GPR68 – G-protein coupled receptor 68 in Homo sapiens

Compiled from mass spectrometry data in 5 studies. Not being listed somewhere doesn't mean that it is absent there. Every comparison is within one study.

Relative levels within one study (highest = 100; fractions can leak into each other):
- TALL-104 cells 100, MHH-CALL-4 cells 85, CCRF-CEM cells 67, COG-LL-332h cells 56, down to Kasumi-2 cells 7
- fractions of MDA-MB-231 cells: small extracellular vesicles 100, large extracellular vesicles 80, motile vesicles 70, blebbisomes 43

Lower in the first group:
- IFNα2a vs untreated — cell surface-enriched proteins from primary human CD14+ monocytes cultured overnight — 4.3× (n=5)
- iPSC 201B7 vs parental dermal fibroblasts — human induced pluripotent stem cells 201B7 vs human dermal fibroblasts HDF1388 in culture — quantified only in Fibroblasts (n=3)

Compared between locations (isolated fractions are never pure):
- membrane/organelle fraction vs cytosol, resting cells — Homo sapiens CD4+ T cells — 3.4× higher (n=3)